CELE_K07C11.4 Carboxylic ester hydrolase in Caenorhabditis elegans [Q21266]

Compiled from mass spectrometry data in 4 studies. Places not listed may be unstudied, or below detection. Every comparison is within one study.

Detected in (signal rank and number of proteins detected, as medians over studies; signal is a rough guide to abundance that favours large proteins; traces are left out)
- young adult; #1600 of 5400 (1 study)
- dauer larva; #1300 of 3100 (1 study)
- larva; #2100 of 3300 (1 study)
- whole body; #2800 of 4900 (2 studies, 2800 to 2900)

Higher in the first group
- daf-2(e1370) vs wild type, both at day 15 of adulthood, in whole adult C. elegans worms: 2.7× (n=4)

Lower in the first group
- L3 larvae (exiting dauer) vs dauer larvae, in whole daf-2(e1370) mutant Caenorhabditis elegans larvae: 4.2× (n=3)
- day 15 vs day 1 of adulthood, wild type, in whole adult C. elegans worms: 2.5× (n=4)
- adult day 12 vs adult day 2, both control RNAi, in whole adult Caenorhabditis elegans worms fed E. coli HT115: 2.4× (n=5)